## DDX31, RNA helicase, Bos taurus [F1N5H8]

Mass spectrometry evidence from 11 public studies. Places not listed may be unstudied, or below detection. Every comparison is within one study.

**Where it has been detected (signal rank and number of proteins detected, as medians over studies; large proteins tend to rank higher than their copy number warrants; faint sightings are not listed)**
  anterior pituitary — #220 of 3800 (1 study)
  kidney — #390 of 5200 (1 study)
  rumen epithelium — #340 of 3000 (1 study)
  MDBK cells — #400 of 3100 (1 study)
  arcuate nucleus — #480 of 4300 (1 study)
  MDBK cells (Bos taurus with Caprine alphaherpesvirus 1) — #440 of 3100 (1 study)
  cumulus cells — #390 of 2100 (1 study)
  testis — #770 of 4400 (1 study)
  endometrial epithelial cells — #480 of 1700 (1 study)
  oocytes — #340 of 560 (1 study)
  submandibular gland — #1400 of 3100 (1 study)
  blastocyst — #1200 of 2000 (1 study)